**Mus musculus Atp4a, Potassium-transporting ATPase alpha chain 1**

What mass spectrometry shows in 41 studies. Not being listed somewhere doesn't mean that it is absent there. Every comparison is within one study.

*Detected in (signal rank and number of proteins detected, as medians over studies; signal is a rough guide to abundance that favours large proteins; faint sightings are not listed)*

- gastric epithelial cells — no. 3 of 4400 (1 study)
- stomach — no. 45 of 7700 (3 studies, 16 to 650)
- astrocytes — no. 160 of 6200 (1 study)
- frontal cortex — no. 310 of 5400 (2 studies, 190 to 440)
- hippocampal neurons — no. 390 of 8000 (1 study)
- Th2 cells — no. 790 of 7100 (1 study)
- muscle-tendon junction — no. 560 of 3400 (1 study)
- sciatic nerve — no. 840 of 5800 (2 studies, 380 to 1300)
- colon (Mus musculus with Citrobacter rodentium) — no. 890 of 4700 (1 study)
- tendon — no. 780 of 3000 (2 studies, 460 to 1100)
- left ventricle — no. 1300 of 5000 (2 studies, 1200 to 1400)
- skeletal muscle — no. 1300 of 3900 (4 studies, 440 to 1700)
- cone photoreceptors — no. 750 of 1100 (1 study)
- nucleus pulposus — no. 1600 of 4300 (1 study)
- T cells — no. 970 of 1600 (1 study)
- tibialis anterior muscle — no. 1300 of 1900 (1 study)
- IMG microglial cells — no. 2600 of 7800 (2 studies, 2100 to 3200)
- heart — no. 2300 of 4600 (5 studies, 130 to 3100)
- cortical GFP-negative cells — no. 2400 of 3900 (2 studies, 1900 to 2900)
- Th17 cells — no. 2200 of 3100 (1 study)
- NIH-3T3 cells — no. 3100 of 6200 (2 studies, 1700 to 4400)
- microglia — no. 4100 of 8000 (2 studies, 2900 to 5300)
- primary neurons — no. 5500 of 9200 (1 study)

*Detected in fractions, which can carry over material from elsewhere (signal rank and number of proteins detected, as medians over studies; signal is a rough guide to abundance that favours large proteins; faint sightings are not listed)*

- cerebral cortex, synaptosomes — no. 240 of 8100 (1 study)
- striatum, synaptic membranes — no. 300 of 3000 (1 study)
- hippocampus, synaptosomes — no. 460 of 5600 (2 studies, 190 to 720)
- kidney, nuclear extract — no. 600 of 7200 (1 study)
- cultured cancer cell lines, extracellular vesicles — no. 270 of 1400 (1 study)
- liver, nuclear extract — no. 610 of 6500 (1 study)
- cerebral cortex, cytosol — no. 850 of 8200 (1 study)
- hippocampus, cytosol — no. 1400 of 7800 (1 study)
- lung, nuclear extract — no. 1500 of 7400 (1 study)

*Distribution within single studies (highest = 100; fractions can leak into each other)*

- skeletal muscle 100, muscle-tendon junction 79, tendon 29
- stomach 100, brain 4

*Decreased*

- 4 weeks vs 1 week of age [kidney of C57BL/6J mice]: 2.5x (n=10)

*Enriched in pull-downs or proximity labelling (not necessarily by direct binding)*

- B2 SINE 5' fragment RNA pull-down vs biotin-only pull-down [sciatic nerve axoplasm of mice, pulled down with biotinylated RNA]: 3.1x (n=3)
- B2 SINE 3' fragment RNA pull-down vs biotin-only pull-down [sciatic nerve axoplasm of mice, pulled down with biotinylated RNA]: 2.9x (n=3)

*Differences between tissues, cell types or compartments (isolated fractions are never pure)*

- kidney vs liver, ZT7 [Mus musculus nuclear extract]: 2.4x higher (n=3)
- lung vs liver, ZT10 [Mus musculus nuclear extract]: 7.4x lower (n=3)
- tendon vs central muscle [soleus muscle of mice, dissected into parts]: 3.4x lower (n=4)
- tendon vs muscle-tendon junction [soleus muscle of mice, dissected into parts]: 2.7x lower (n=4)